**TG 16:0_16:1_17:0**

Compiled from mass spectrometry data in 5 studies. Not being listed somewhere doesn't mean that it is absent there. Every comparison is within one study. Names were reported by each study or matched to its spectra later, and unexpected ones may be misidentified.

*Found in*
• left ventricle (Homo sapiens) — 2 studies
• heart (Mus musculus) — 1 study
• blood plasma (Mus musculus) — 1 study

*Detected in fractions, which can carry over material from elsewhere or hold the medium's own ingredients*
• skeletal muscle, mitochondria (Mus musculus) — 1 study
• blood plasma, lipoprotein fractions (Mus musculus) — 1 study